**Pleurotus ostreatus Thioredoxin domain-containing protein (PLEOSDRAFT_1090141)**

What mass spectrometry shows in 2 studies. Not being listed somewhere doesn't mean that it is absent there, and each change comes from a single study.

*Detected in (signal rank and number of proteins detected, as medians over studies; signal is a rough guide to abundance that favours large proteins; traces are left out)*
- cultured cells  no. 630 of 3500 (2 studies, 400 to 860)

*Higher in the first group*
- xylose only vs glucose only as carbon source — Pleurotus ostreatus mycelium grown in submerged culture — 2.1x (n=2)
- 70% glucose/30% xylose vs glucose only as carbon source — Pleurotus ostreatus mycelium grown in submerged culture — 1.5x (n=2)
- 30% glucose/70% xylose vs glucose only as carbon source — Pleurotus ostreatus mycelium grown in submerged culture — 1.9x (n=2)